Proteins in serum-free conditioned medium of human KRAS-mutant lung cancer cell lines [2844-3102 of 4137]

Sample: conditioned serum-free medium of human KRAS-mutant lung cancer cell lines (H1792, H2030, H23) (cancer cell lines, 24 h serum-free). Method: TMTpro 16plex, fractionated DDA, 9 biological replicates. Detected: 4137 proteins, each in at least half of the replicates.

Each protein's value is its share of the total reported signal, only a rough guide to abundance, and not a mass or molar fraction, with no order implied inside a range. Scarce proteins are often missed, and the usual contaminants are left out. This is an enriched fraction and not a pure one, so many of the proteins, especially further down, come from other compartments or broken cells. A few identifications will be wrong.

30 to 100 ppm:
- ABR – Active breakpoint cluster region-related protein
- ACP7 – Acid phosphatase type 7
- ACSS2 – Acetyl-coenzyme A synthetase, cytoplasmic
- ACTBL2 – Beta-actin-like protein 2
- ACTR10 – Actin-related protein 10
- ADAMTS7 – A disintegrin and metalloproteinase with thrombospondin motifs 7
- AK6 – Adenylate kinase isoenzyme 6
- AKAP8 – A-kinase anchor protein 8
- AP1M2 – AP-1 complex subunit mu-2
- ARHGAP29 – Rho GTPase-activating protein 29
- ARHGEF1 – Rho guanine nucleotide exchange factor 1
- ARL6IP4 – ADP-ribosylation factor-like protein 6-interacting protein 4
- ARL8A – ADP-ribosylation factor-like protein 8A
- ARSA – Arylsulfatase A
- ATP6V1F – V-type proton ATPase subunit F
- B4GALT5 – Beta-1,4-galactosyltransferase 5
- BAG5 – BAG family molecular chaperone regulator 5
- BPHL – Serine hydrolase BPHL
- BUD31 – Protein BUD31 homolog
- C5orf22 – UPF0489 protein C5orf22
- CACHD1 – VWFA and cache domain-containing protein 1
- CACTIN – Splicing factor Cactin
- CASP7 – Caspase-7
- CC2D1A – Coiled-coil and C2 domain-containing protein 1A
- CC2D1B – Coiled-coil and C2 domain-containing protein 1B
- CCDC25 – Coiled-coil domain-containing protein 25
- CCL5 – C-C motif chemokine 5
- CD14 – Monocyte differentiation antigen CD14
- CD47 – Leukocyte surface antigen CD47
- CDC26 – Anaphase-promoting complex subunit CDC26
- CFAP298 – Cilia- and flagella-associated protein 298
- CHAC2 – Glutathione-specific gamma-glutamylcyclotransferase 2
- CHAF1B – Chromatin assembly factor 1 subunit B
- CHST3 – Carbohydrate sulfotransferase 3
- CIAO2A – Cytosolic iron-sulfur assembly component 2A
- CNOT2 – CCR4-NOT transcription complex subunit 2
- COASY – Bifunctional coenzyme A synthase
- COBLL1 – Cordon-bleu protein-like 1
- COMP – Cartilage oligomeric matrix protein
- COX19 – Cytochrome c oxidase assembly protein COX19
- CREB1 – Cyclic AMP-responsive element-binding protein 1
- DCAF1 – DDB1- and CUL4-associated factor 1
- DCAF7 – DDB1- and CUL4-associated factor 7
- DCBLD1 – Discoidin, CUB and LCCL domain-containing protein 1
- DDRGK1 – DDRGK domain-containing protein 1
- DIMT1 – Dimethyladenosine transferase
- DNAJB6 – DnaJ homolog subfamily B member 6
- DNPH1 – 5-hydroxymethyl-dUMP N-hydrolase
- DOCK11 – Dedicator of cytokinesis protein 11
- ECE1 – Endothelin-converting enzyme 1
- EFCAB14 – EF-hand calcium-binding domain-containing protein 14
- EHMT2 – Histone-lysine N-methyltransferase EHMT2
- EIF1AD – Probable RNA-binding protein EIF1AD
- ELP3 – Elongator complex protein 3
- EML3 – Echinoderm microtubule-associated protein-like 3
- ENSEMBL:ENSBTAP00000013050 – (Bos taurus) hypothetical protein
- ENSEMBL:ENSBTAP00000024462 – (Bos taurus) 47 kDa protein
- ETHE1 – Persulfide dioxygenase ETHE1, mitochondrial
- EVPL – Envoplakin
- EXOSC1 – Exosome complex component CSL4
- FADD – FAS-associated death domain protein
- FAM114A2 – Protein FAM114A2
- FAM91A1 – Protein FAM91A1
- FBP1 – Fructose-1,6-bisphosphatase 1
- FBXL18 – F-box/LRR-repeat protein 18
- FBXO2 – F-box only protein 2
- FERMT1 – Fermitin family homolog 1
- FGFRL1 – Fibroblast growth factor receptor-like 1
- FJX1 – Four-jointed box protein 1
- FLNA – Filamin-A
- FLYWCH2 – FLYWCH family member 2
- FNTB – Protein farnesyltransferase subunit beta
- FXN – Frataxin, mitochondrial
- FZD6 – Frizzled-6
- GABARAP – Gamma-aminobutyric acid receptor-associated protein
- GADD45GIP1 – Large ribosomal subunit protein mL64
- GAR1 – H/ACA ribonucleoprotein complex subunit 1
- GET4 – Golgi to ER traffic protein 4 homolog
- GFM1 – Elongation factor G, mitochondrial
- GGA1 – ADP-ribosylation factor-binding protein GGA1
- GINS3 – DNA replication complex GINS protein PSF3
- GLCE – D-glucuronyl C5-epimerase
- GMNN – Geminin
- GNL1 – Guanine nucleotide-binding protein-like 1
- GNL3 – Guanine nucleotide-binding protein-like 3
- GOLGA5 – Golgin subfamily A member 5
- GON7 – EKC/KEOPS complex subunit GON7
- GPALPP1 – GPALPP motifs-containing protein 1
- GTF3C3 – General transcription factor 3C polypeptide 3
- HABP2 – Factor VII-activating protease
- HLA-B – HLA class I histocompatibility antigen, B alpha chain
- HM13 – Signal peptide peptidase
- HS1BP3 – HCLS1-binding protein 3
- HSD17B10 – 3-hydroxyacyl-CoA dehydrogenase type-2
- HSP90AB4P – Putative heat shock protein HSP 90-beta 4
- HTATIP2 – Protein HTATIP2
- IAH1 – Isoamyl acetate-hydrolyzing esterase 1 homolog
- IDH2 – Isocitrate dehydrogenase [NADP], mitochondrial
- ILK – Scaffold protein ILK
- IRF3 – Interferon regulatory factor 3
- ISCU – Iron-sulfur cluster assembly enzyme ISCU
- ITGB5 – Integrin beta-5
- ITSN1 – Intersectin-1
- IWS1 – Protein IWS1 homolog
- JMJD6 – Bifunctional arginine demethylase and lysyl-hydroxylase JMJD6
- KDM3B – Lysine-specific demethylase 3B
- KLC2 – Kinesin light chain 2
- KLKB1 – Plasma kallikrein
- KNTC1 – Kinetochore-associated protein 1
- LEMD3 – Inner nuclear membrane protein Man1
- LEO1 – RNA polymerase-associated protein LEO1
- LGALS8 – Galectin-8
- LPXN – Leupaxin
- LRBA – Lipopolysaccharide-responsive and beige-like anchor protein
- LRP5 – Low-density lipoprotein receptor-related protein 5
- LRRC40 – Leucine-rich repeat-containing protein 40
- MAP1LC3B – Microtubule-associated protein 1 light chain 3 beta
- MAP4K4 – Mitogen-activated protein kinase kinase kinase kinase 4
- MAPK14 – Mitogen-activated protein kinase 14
- MAPK3 – Mitogen-activated protein kinase 3
- MAPK9 – Mitogen-activated protein kinase 9
- MAVS – Mitochondrial antiviral-signaling protein
- MEAK7 – MTOR-associated protein MEAK7
- MEGF10 – Multiple epidermal growth factor-like domains protein 10
- METRNL – Meteorin-like protein
- MMP15 – Matrix metalloproteinase-15
- MORF4L2 – Mortality factor 4-like protein 2
- MPI – Mannose-6-phosphate isomerase
- MTA1 – Metastasis-associated protein MTA1
- NCK1 – SH2/SH3 adapter protein NCK1
- NCR3LG1 – Natural cytotoxicity triggering receptor 3 ligand 1
- NCSTN – Nicastrin
- NDUFS4 – NADH dehydrogenase [ubiquinone] iron-sulfur protein 4, mitochondrial
- NEDD4 – E3 ubiquitin-protein ligase NEDD4
- NEFM – Neurofilament medium polypeptide
- NELFCD – Negative elongation factor C/D
- NIBAN1 – Protein Niban 1
- NKRF – NF-kappa-B-repressing factor
- NMD3 – 60S ribosomal export protein NMD3
- NME2P1 – Putative nucleoside diphosphate kinase
- NRAS – GTPase NRas
- NUSAP1 – Nucleolar and spindle-associated protein 1
- OCLN – Occludin
- OSBPL8 – Oxysterol-binding protein-related protein 8
- OXR1 – Oxidation resistance protein 1
- PAK4 – Serine/threonine-protein kinase PAK 4
- PALS2 – Protein PALS2
- PCK1 – Phosphoenolpyruvate carboxykinase, cytosolic [GTP]
- PCYT1A – Choline-phosphate cytidylyltransferase A
- PDE6D – Retinal rod rhodopsin-sensitive cGMP 3',5'-cyclic phosphodiesterase subunit delta
- PGAM5 – Serine/threonine-protein phosphatase PGAM5, mitochondrial
- PLK1 – Serine/threonine-protein kinase PLK1
- PMPCA – Mitochondrial-processing peptidase subunit alpha
- POLDIP2 – Polymerase delta-interacting protein 2
- POLR2C – DNA-directed RNA polymerase II subunit RPB3
- PPP1R12C – Protein phosphatase 1 regulatory subunit 12C
- PPP1R21 – Protein phosphatase 1 regulatory subunit 21
- PPT2 – Lysosomal thioesterase PPT2
- PRIM1 – DNA primase small subunit
- PRKRIP1 – PRKR-interacting protein 1
- PRPSAP1 – Phosphoribosyl pyrophosphate synthase-associated protein 1
- PRSS22 – Brain-specific serine protease 4
- PSME4 – Proteasome activator complex subunit 4
- PSMG2 – Proteasome assembly chaperone 2
- PTN – Pleiotrophin
- PTS – 6-pyruvoyl tetrahydrobiopterin synthase
- PYCR3 – Pyrroline-5-carboxylate reductase 3
- QTRT2 – Queuine tRNA-ribosyltransferase accessory subunit 2
- RAB5B – Ras-related protein Rab-5B
- RAB6D – Ras-related protein Rab-6D
- RABIF – Guanine nucleotide exchange factor MSS4
- RAD1 – Cell cycle checkpoint protein RAD1
- RASA1 – Ras GTPase-activating protein 1
- RBM5 – RNA-binding protein 5
- RNF181 – E3 ubiquitin-protein ligase RNF181
- RP2 – Protein XRP2
- RPL7L1 – Ribosomal protein uL30-like
- RPRD2 – Regulation of nuclear pre-mRNA domain-containing protein 2
- RSRC1 – Serine/Arginine-related protein 53
- S100A14 – Protein S100-A14
- SAMD9 – Sterile alpha motif domain-containing protein 9
- SARG – Specifically androgen-regulated gene protein
- SEC24A – Protein transport protein Sec24A
- SEMA4D – Semaphorin-4D
- SF3B5 – Splicing factor 3B subunit 5
- SFSWAP – Splicing factor, suppressor of white-apricot homolog
- SGCE – Epsilon-sarcoglycan
- SLC25A5 – ADP/ATP translocase 2
- SLC4A2 – Anion exchange protein 2
- SMARCA1 – SWI/SNF-related matrix-associated actin-dependent regulator of chromatin subfamily A member 1
- SMARCB1 – SWI/SNF-related matrix-associated actin-dependent regulator of chromatin subfamily B member 1
- SMN1 – Survival motor neuron protein
- SMPDL3A – Cyclic GMP-AMP phosphodiesterase SMPDL3A
- SPDL1 – Protein Spindly
- SPEN – Msx2-interacting protein
- STEEP1 – STING ER exit protein
- STX6 – Syntaxin-6
- SUPT4H1 – Transcription elongation factor SPT4
- SYNM – Synemin
- TAB1 – TGF-beta-activated kinase 1 and MAP3K7-binding protein 1
- TNS3 – Tensin-3
- TPMT – Thiopurine S-methyltransferase
- TPPP3 – Tubulin polymerization-promoting protein family member 3
- TRMT1 – tRNA (guanine(26)-N(2))-dimethyltransferase
- TSTD1 – Thiosulfate:glutathione sulfurtransferase
- TUBA1A – Tubulin alpha-1A chain
- TUBB3 – Tubulin beta-3 chain
- TUBB8 – Tubulin beta-8 chain
- TXNRD2 – Thioredoxin reductase 2, mitochondrial
- UBE2D2 – Ubiquitin-conjugating enzyme E2 D2
- UCK2 – Uridine-cytidine kinase 2
- UEVLD – Ubiquitin-conjugating enzyme E2 variant 3
- UFL1 – E3 UFM1-protein ligase 1
- UTP4 – U3 small nucleolar RNA-associated protein 4 homolog
- VAMP3 – Vesicle-associated membrane protein 3
- VTI1A – Vesicle transport through interaction with t-SNAREs homolog 1A
- WASHC5 – WASH complex subunit 5
- WBP4 – WW domain-binding protein 4
- WDR36 – WD repeat-containing protein 36
- XAB2 – Pre-mRNA-splicing factor SYF1
- XRCC4 – DNA repair protein XRCC4
- YTHDF3 – YTH domain-containing family protein 3
- ZC3H13 – Zinc finger CCCH domain-containing protein 13
- ZNF428 – Zinc finger protein 428
- ZNF598 – E3 ubiquitin-protein ligase ZNF598

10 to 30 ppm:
- ALDH3A1 – Aldehyde dehydrogenase, dimeric NADP-preferring
- AP2S1 – AP-2 complex subunit sigma
- ARG1 – Arginase-1
- BABAM2 – BRISC and BRCA1-A complex member 2
- BPGM – Bisphosphoglycerate mutase
- BRIX1 – Ribosome biogenesis protein BRX1 homolog
- CEACAM6 – Cell adhesion molecule CEACAM6
- DCUN1D5 – DCN1-like protein 5
- EXOC7 – Exocyst complex component 7
- FAM98A – Protein FAM98A
- GOPC – Golgi-associated PDZ and coiled-coil motif-containing protein
- GOSR1 – Golgi SNAP receptor complex member 1
- HERC4 – Probable E3 ubiquitin-protein ligase HERC4
- ICOSLG – ICOS ligand
- KIF15 – Kinesin-like protein KIF15
- LSR – Lipolysis-stimulated lipoprotein receptor
- NDUFS1 – NADH-ubiquinone oxidoreductase 75 kDa subunit, mitochondrial
- NXN – Nucleoredoxin
- OTULIN – Ubiquitin thioesterase otulin
- PPP1CC – Serine/threonine-protein phosphatase PP1-gamma catalytic subunit
- PRKAG2 – 5'-AMP-activated protein kinase subunit gamma-2
- QTRT1 – Queuine tRNA-ribosyltransferase catalytic subunit 1
- RBMS1 – RNA-binding motif, single-stranded-interacting protein 1
- RBPJ – Recombining binding protein suppressor of hairless
- RIOX2 – Ribosomal oxygenase 2
- RNPS1 – RNA-binding protein with serine-rich domain 1
- RSRC2 – Arginine/serine-rich coiled-coil protein 2
- SLC4A7 – Sodium bicarbonate cotransporter 3
- SNRNP27 – U4/U6.U5 small nuclear ribonucleoprotein 27 kDa protein
- SRPRB – Signal recognition particle receptor subunit beta
- SUGP2 – SURP and G-patch domain-containing protein 2
- UNC119B – Protein unc-119 homolog B
- VPS53 – Vacuolar protein sorting-associated protein 53 homolog
- ZBTB8OS – Protein archease